Drosophila melanogaster Mal-A1 Maltase A1

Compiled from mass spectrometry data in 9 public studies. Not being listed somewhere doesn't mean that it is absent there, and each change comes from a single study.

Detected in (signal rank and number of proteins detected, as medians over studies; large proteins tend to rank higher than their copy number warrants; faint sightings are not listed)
- midgut: no. 100 of 1400 (3 studies, 9 to 420)
- whole body: no. 610 of 3100 (3 studies, 220 to 610)
- larva: no. 1600 of 5100 (2 studies, 1400 to 1800)
- prepupa: no. 3000 of 6900 (1 study)

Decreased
- dissected guts of adult male Drosophila melanogaster | P. entomophila infection (6 h) vs uninfected | 2.2-fold (n=5)
- dissected guts of adult male Drosophila melanogaster | P. entomophila infection (16 h) vs uninfected | 3.6-fold (n=5)
- dissected guts of adult female Drosophila melanogaster | P. entomophila infection (16 h) vs uninfected | 4.1-fold (n=5)